# Rab GDP dissociation inhibitor (GDI1), Candida albicans [A0A1D8PFX8]

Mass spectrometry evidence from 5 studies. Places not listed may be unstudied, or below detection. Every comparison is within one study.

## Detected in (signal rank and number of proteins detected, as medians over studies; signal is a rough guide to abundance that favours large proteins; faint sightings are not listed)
cultured cells | rank 530 of 3600 (3 studies, 440 to 660)
bone marrow-derived macrophages (Mus musculus with Candida albicans) | rank 1600 of 9300 (1 study)

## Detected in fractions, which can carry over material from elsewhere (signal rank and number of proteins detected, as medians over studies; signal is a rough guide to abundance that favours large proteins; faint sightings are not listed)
cultured cells, mitochondria | rank 400 of 2000 (1 study)

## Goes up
Candida albicans SC5314 cells; Lee medium vs YNB minimal medium: 2-fold (n=4)